Title: TG O-18:1_14:0_16:0

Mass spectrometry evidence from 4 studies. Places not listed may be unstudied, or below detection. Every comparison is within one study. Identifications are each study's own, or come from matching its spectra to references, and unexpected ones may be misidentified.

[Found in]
bone (Homo sapiens) — 1 study
C2C12 cells (Mus musculus) — 1 study
brown adipose tissue (Mus musculus) — 1 study
pancreatic tumor cancer cells (Mus musculus) — 1 study

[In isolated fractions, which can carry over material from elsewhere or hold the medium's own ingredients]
skeletal muscle, mitochondria (Mus musculus) — 1 study